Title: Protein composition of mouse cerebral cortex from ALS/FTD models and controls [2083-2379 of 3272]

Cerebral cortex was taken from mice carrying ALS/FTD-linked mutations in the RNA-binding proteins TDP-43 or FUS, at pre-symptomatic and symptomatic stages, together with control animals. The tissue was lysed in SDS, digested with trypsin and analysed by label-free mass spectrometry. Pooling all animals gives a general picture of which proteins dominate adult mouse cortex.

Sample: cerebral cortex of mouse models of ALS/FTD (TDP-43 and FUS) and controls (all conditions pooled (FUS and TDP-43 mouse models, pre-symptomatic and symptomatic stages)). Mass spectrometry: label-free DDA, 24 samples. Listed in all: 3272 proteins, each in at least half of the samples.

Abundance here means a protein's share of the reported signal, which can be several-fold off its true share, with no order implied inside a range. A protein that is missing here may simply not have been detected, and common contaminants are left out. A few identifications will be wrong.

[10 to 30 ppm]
Mth938 domain-containing protein (Aamdc); Iron-sulfur clusters transporter ABCB7, mitochondrial (Abcb7); ATP-binding cassette sub-family D member 3 (Abcd3); ATP-binding cassette sub-family F member 2 (Abcf2); Monoacylglycerol lipase ABHD6 (Abhd6); Short-chain specific acyl-CoA dehydrogenase, mitochondrial (Acads); Disintegrin and metalloproteinase domain-containing protein 10 (Adam10); Disintegrin and metalloproteinase domain-containing protein 11 (Adam11); Pituitary adenylate cyclase-activating polypeptide type I receptor (Adcyap1r1); 2-aminoethanethiol dioxygenase (Ado).
Proteasomal ubiquitin receptor ADRM1 (Adrm1); Afadin (Afdn); Arf-GAP with GTPase, ANK repeat and PH domain-containing protein 1 (Agap1); Protein argonaute-2 (Ago2); 1-acyl-sn-glycerol-3-phosphate acyltransferase alpha (Agpat1); Aminoacyl tRNA synthase complex-interacting multifunctional protein 2 (Aimp2); Adenylate kinase 2, mitochondrial (Ak2); 1,5-anhydro-D-fructose reductase (Akr1e2); RAC-alpha serine/threonine-protein kinase (Akt1); AP-3 complex subunit mu-1 (Ap3m1).
AP-3 complex subunit sigma-2 (Ap3s2); Apolipoprotein A-II (Apoa2); MICOS complex subunit Mic27 (Apool); Brefeldin A-inhibited guanine nucleotide-exchange protein 2 (Arfgef2); Brefeldin A-inhibited guanine nucleotide-exchange protein 3 (Arfgef3); Rho GTPase-activating protein 26 (Arhgap26); Rho GTPase-activating protein 35 (Arhgap35); Rho guanine nucleotide exchange factor 9 (Arhgef9); ADP-ribosylation factor-like protein 2 (Arl2); Armadillo repeat-containing protein 1 (Armc1).
Armadillo repeat-containing protein 6 (Armc6); Arpin (Arpin); Acid ceramidase (Asah1); Ubiquitin-like-conjugating enzyme ATG3 (Atg3); Cysteine protease ATG4B (Atg4b); Advillin (Avil); BCAS3 microtubule associated cell migration factor (Bcas3); Branched-chain-amino-acid aminotransferase, mitochondrial (Bcat2); 2-oxoisovalerate dehydrogenase subunit beta, mitochondrial (Bckdhb); UPF0696 protein C11orf68 homolog (Bles03).
BolA-like protein 2 (Bola2); BMP/retinoic acid-inducible neural-specific protein 1 (Brinp1); BTB/POZ domain-containing protein 8 (Btbd8); Mitotic checkpoint protein BUB3 (Bub3); Complement C1q subcomponent subunit B (C1qb); Complement C1q subcomponent subunit C (C1qc); Carbonic anhydrase 14 (Ca14); Carbonic anhydrase 4 (Ca4); Voltage-dependent calcium channel subunit alpha-2/delta-2 (Cacna2d2); Calcium/calmodulin-dependent protein kinase type 1 (Camk1).
Calcium/calmodulin-dependent protein kinase kinase 1 (Camkk1); Calpain-5 (Capn5); Capping protein, Arp2/3 and myosin-I linker protein 2 (Carmil2); Coiled-coil domain-containing protein 136 (Ccdc136); Coiled-coil domain-containing protein 6 (Ccdc6); Coiled-coil domain-containing protein 92 (Ccdc92); Vacuolar fusion protein CCZ1 homolog (Ccz1); Serine/threonine-protein kinase MRCK beta (Cdc42bpb); Cyclin-dependent kinase 17 (Cdk17); Centrosomal protein of 170 kDa protein B (Cep170b).
Carboxylesterase 1C (Ces1c); Neural cell adhesion molecule L1-like protein (Chl1); CDGSH iron-sulfur domain-containing protein 3, mitochondrial (Cisd3); Chloride intracellular channel protein 1 (Clic1); Clathrin interactor 1 (Clint1); Putative lipid scramblase CLPTM1 (Clptm1); Calsyntenin-1 (Clstn1); Carboxymethylenebutenolidase homolog (Cmbl); Cytochrome c oxidase assembly factor 3 homolog, mitochondrial (Coa3); Bifunctional coenzyme A synthase (Coasy).
Collagen alpha-2(IV) chain (Col4a2); Catechol O-methyltransferase domain-containing protein 1 (Comtd1); Coatomer subunit zeta-1 (Copz1); Coronin-2A (Coro2a); Carnitine O-palmitoyltransferase 2, mitochondrial (Cpt2); Protein disulfide isomerase Creld1 (Creld1); Casein kinase I isoform alpha (Csnk1a1); Lysosomal protective protein (Ctsa); Procathepsin L (Ctsl); Cortactin-binding protein 2 (Cttnbp2).
CXXC motif containing zinc binding protein (Czib); Small ribosomal subunit protein mS29 (Dap3); Lipoamide acyltransferase component of branched-chain alpha-keto acid dehydrogenase complex, mitochondrial (Dbt); m7GpppX diphosphatase (Dcps); Dynactin subunit 5 (Dctn5); DCN1-like protein 1 (Dcun1d1); Aromatic-L-amino-acid decarboxylase (Ddc); Diacylglycerol kinase epsilon (Dgke); ATP synthase subunit s, mitochondrial (Dmac2l); DnaJ homolog subfamily A member 4 (Dnaja4).
DnaJ homolog subfamily B member 1 (Dnajb1); DnaJ homolog subfamily B member 11 (Dnajb11); DnaJ homolog subfamily B member 4 (Dnajb4); DnaJ homolog subfamily B member 6 (Dnajb6); Dedicator of cytokinesis protein 3 (Dock3); Dystonin (Dst); Delta(3,5)-Delta(2,4)-dienoyl-CoA isomerase, mitochondrial (Ech1); Proteasome adapter and scaffold protein ECM29 (Ecpas); EF-hand calcium binding domain 3 (Efcab3); Eukaryotic translation initiation factor 1A, X-chromosomal (Eif1ax).
Eukaryotic translation initiation factor 3 subunit G (Eif3g); Eukaryotic translation initiation factor 3 subunit M (Eif3m); Eukaryotic translation initiation factor 4 gamma 2 (Eif4g2); Eukaryotic translation initiation factor 4 gamma 3 (Eif4g3); Engulfment and cell motility protein 2 (Elmo2); ER membrane protein complex subunit 1 (Emc1); ER membrane protein complex subunit 2 (Emc2); Protein 4.1 (Epb41); Bifunctional epoxide hydrolase 2 (Ephx2); Epidermal growth factor receptor substrate 15 (Eps15).
ERI1 exoribonuclease 3 (Eri3); Endoplasmic reticulum metallopeptidase 1 (Ermp1); Exocyst complex component 1 (Exoc1); Exocyst complex component 2 (Exoc2); Exocyst complex component 3 (Exoc3); Exocyst complex component 7 (Exoc7); Exocyst complex component 8 (Exoc8); FAS-associated factor 2 (Faf2); Oxaloacetate tautomerase FAHD1, mitochondrial (Fahd1); Protein FAM131B (Fam131b).
Soluble lamin-associated protein of 75 kDa (Fam169a); rRNA 2'-O-methyltransferase fibrillarin (Fbl); Fibrinogen beta chain (Fgb); Fructosamine-3-kinase (Fn3k); DOMON domain-containing protein FRRS1L (Frrs1l); RNA-binding protein FXR1 (Fxr1); Gamma-aminobutyric acid receptor subunit alpha-2 (Gabra2); Galactokinase (Galk1); 1,4-alpha-glucan-branching enzyme (Gbe1); Vitamin D-binding protein (Gc).
Glycerophosphodiester phosphodiesterase 1 (Gde1); ADP-ribosylation factor-binding protein GGA3 (Gga3); Geranylgeranyl pyrophosphate synthase (Ggps1); Growth hormone-inducible transmembrane protein (Ghitm); PDZ domain-containing protein GIPC1 (Gipc1); Glycine receptor subunit beta (Glrb); Guanine nucleotide-binding protein G(I)/G(S)/G(O) subunit gamma-10 (Gng10); G-protein coupled receptor family C group 5 member B (Gprc5b); GrpE protein homolog 1, mitochondrial (Grpel1); Glutathione synthetase (Gss).
Potassium/sodium hyperpolarization-activated cyclic nucleotide-gated channel 1 (Hcn1); HIG1 domain family member 1A, mitochondrial (Higd1a); Histamine N-methyltransferase (Hnmt); Protein Hook homolog 3 (Hook3); Serine protease HTRA2, mitochondrial (Htra2); IgLON family member 5 (Iglon5); 2-hydroxyacyl-CoA lyase 2 (Ilvbl); Inositol polyphosphate-5-phosphatase A (Inpp5a); Immunity-related GTPase family Q protein (Irgq); Iron-sulfur cluster assembly 1 homolog, mitochondrial (Isca1).
Isochorismatase domain-containing protein 2A (Isoc2a); E3 ubiquitin-protein ligase Itchy (Itch); Inter-alpha-trypsin inhibitor heavy chain H3 (Itih3); Integral membrane protein 2B (Itm2b); Kinesin-like protein (Kif13b); Kinesin-like protein KIF3A (Kif3a); Kinectin (Ktn1); Laminin subunit beta-2 (Lamb2); Ragulator complex protein LAMTOR1 (Lamtor1); Ragulator complex protein LAMTOR5 (Lamtor5).
Protein lin-7 homolog B (Lin7b); Leucine-rich repeat-containing protein 4B (Lrrc4b); U6 snRNA-associated Sm-like protein LSm4 (Lsm4); Protein mago nashi homolog (Magoh/Magohb); Microtubule-associated protein 1S (Map1s); Dual specificity mitogen-activated protein kinase kinase 2 (Map2k2); Dual specificity mitogen-activated protein kinase kinase 6 (Map2k6); Membrane-bound acylglycerophosphatidylinositol O-acyltransferase MBOAT7 (Mboat7); Calcium uptake protein 3, mitochondrial (Micu3); Myeloid leukemia factor 2 (Mlf2).
Mitochondrial peptide methionine sulfoxide reductase (Msra); Protein LYRIC (Mtdh); Mitochondrial fission process protein 1 (Mtfp1); Serine/threonine-protein kinase mTOR (Mtor); Peptide chain release factor 1, mitochondrial (Mtrf1); Myeloid-derived growth factor (Mydgf); Nicotinate phosphoribosyltransferase (Naprt); NADH:ubiquinone oxidoreductase core subunit V3 (Ndufv3); Nectin-1 (Nectin1); Deaminated glutathione amidase (Nit1).
Nucleoside diphosphate kinase 3 (Nme3); Nucleolar protein 58 (Nop58); NPC intracellular cholesterol transporter 2 (Npc2); Cytosolic 5'-nucleotidase 3A (Nt5c3a); Nucleobindin-1 (Nucb1); ADP-sugar pyrophosphatase (Nudt5); Protein O-GlcNAcase (Oga); Oxysterol-binding protein 1 (Osbp); Polyadenylate-binding protein-interacting protein 1 (Paip1); 3-phosphoinositide-dependent protein kinase 1 (Pdpk1).
Pyruvate dehydrogenase phosphatase regulatory subunit, mitochondrial (Pdpr); 6-phosphofructo-2-kinase/fructose-2,6-bisphosphatase 2 (Pfkfb2); Phosphoacetylglucosamine mutase (Pgm3); Phosphorylase b kinase regulatory subunit alpha, skeletal muscle isoform (Phka1); PRKCA-binding protein (Pick1); Presequence protease, mitochondrial (Pitrm1); Putative phospholipase B-like 2 (Plbd2); Inactive phospholipase C-like protein 2 (Plcl2); Mitochondrial-processing peptidase subunit alpha (Pmpca); Mitochondrial-processing peptidase subunit beta (Pmpcb).
Peptidyl-prolyl cis-trans isomerase-like 1 (Ppil1); Protein phosphatase 1F (Ppm1f); Protein phosphatase 1 regulatory subunit 21 (Ppp1r21); Prickle-like protein 2 (Prickle2); 5'-AMP-activated protein kinase subunit gamma-1 (Prkag1); Protein kinase C delta type (Prkcd); Protein arginine N-methyltransferase 5 (Prmt5); Protein arginine N-methyltransferase 8 (Prmt8); Proline-rich transmembrane protein 3 (Prrt3); Tyrosine-protein phosphatase non-receptor type 5 (Ptpn5).
Tyrosine-protein phosphatase non-receptor type 9 (Ptpn9); Receptor-type tyrosine-protein phosphatase-like N (Ptprn); Uncharacterized protein C1orf198 homolog (Q8C3W1); Ras-related protein Rab-39B (Rab39b); Ras-related protein Rab-4A (Rab4a); Rab GTPase-binding effector protein 1 (Rabep1); Geranylgeranyl transferase type-2 subunit beta (Rabggtb); RNA-binding Raly-like protein (Ralyl); Ran GTPase-activating protein 1 (Rangap1); Rap guanine nucleotide exchange factor 4 (Rapgef4).
Retinol dehydrogenase 11 (Rdh11); Receptor expression-enhancing protein 1 (Reep1); Receptor expression-enhancing protein 2 (Reep2); RIMS-binding protein 2 (Rimbp2); RING-box protein 2 (Rnf7); Large ribosomal subunit protein eL29 (Rpl29); Large ribosomal subunit protein eL38 (Rpl38); Ribosomal protein S6 kinase alpha-2 (Rps6ka2); Ras-related GTP-binding protein A (Rraga); RuvB-like 2 (Ruvbl2).
Ribosome maturation protein SBDS (Sbds); Sodium channel regulatory subunit beta-1 (Scn1b); Sodium channel regulatory subunit beta-4 (Scn4b); Syntenin-1 (Sdcbp); Seizure 6-like protein 2 (Sez6l2); Splicing factor 3A subunit 1 (Sf3a1); Endophilin-A3 (Sh3gl3); Endophilin-B1 (Sh3glb1); Protein shisa-4 (Shisa4); Serine/threonine-protein kinase SIK3 (Sik3).
Mitochondrial uncoupling protein 4 (Slc25a27); Zinc transporter ZIP10 (Slc39a10); Band 3 anion transport protein (Slc4a1); Sodium-dependent proline transporter (Slc6a7); Asc-type amino acid transporter 1 (Slc7a10); Sodium/hydrogen exchanger 1 (Slc9a1); Sphingomyelin phosphodiesterase 3 (Smpd3); U1 small nuclear ribonucleoprotein A (Snrpa); U2 small nuclear ribonucleoprotein A' (Snrpa1); Small nuclear ribonucleoprotein E (Snrpe).
Small nuclear ribonucleoprotein G (Snrpg); Sorting nexin-6 (Snx6); Signal peptidase complex subunit 1 (Spcs1); Serine/arginine-rich splicing factor 4 (Srsf4); Serine/arginine-rich splicing factor 5 (Srsf5); Lupus La protein homolog (Ssb); Serine/threonine-protein kinase 24 (Stk24); Dolichyl-diphosphooligosaccharide--protein glycosyltransferase subunit STT3A (Stt3a); Synaptojanin-2-binding protein (Synj2bp); Transport and Golgi organization 2 homolog (Tango2).
Threonine--tRNA ligase 2, cytoplasmic (Tars3); Transcription elongation factor A protein 1 (Tcea1); Transcription elongation regulator 1 (Tcerg1); Transcription factor A, mitochondrial (Tfam); Protein-glutamine gamma-glutamyltransferase 2 (Tgm2); Fructose-2,6-bisphosphatase TIGAR (Tigar); TIP41-like protein (Tiprl); Tight junction protein 2 (Tjp2); Transmembrane emp24 domain-containing protein 4 (Tmed4); Voltage-gated monoatomic cation channel TMEM109 (Tmem109).
Methyltransferase like 7A1 (Tmt1a); Transportin-1 (Tnpo1); Tensin-2 (Tns2); Mitochondrial import receptor subunit TOM20 homolog (Tomm20); Tripeptidyl-peptidase 1 (Tpp1); TNF receptor-associated factor 3 (Traf3); Trafficking protein particle complex subunit 1 (Trappc1); Trafficking protein particle complex subunit 4 (Trappc4); Trafficking protein particle complex subunit 6B (Trappc6b); Tumor protein p53-inducible protein 11 (Trp53i11).
Translin-associated protein X (Tsnax); Tubulin--tyrosine ligase-like protein 12 (Ttll12); Tubulin beta-6 chain (Tubb6); Thioredoxin domain-containing protein 5 (Txndc5); Ubiquitin-like modifier-activating enzyme 6 (Uba6); Ubiquitin-like protein 4A (Ubl4a); Ubiquitin carboxyl-terminal hydrolase 24 (Usp24); Ubiquitin carboxyl-terminal hydrolase 46 (Usp46); Deubiquitinating protein VCPIP1 (Vcpip1); Vacuolar protein sorting-associated protein 11 homolog (Vps11).
Vacuolar protein sorting-associated protein 53 homolog (Vps53); von Willebrand factor A domain-containing protein 8 (Vwa8); WD repeat-containing protein 13 (Wdr13); WD repeat-containing protein 48 (Wdr48); WD repeat-containing protein 54 (Wdr54); Serine/threonine-protein kinase WNK1 (Wnk1); CAAX prenyl protease 1 homolog (Zmpste24).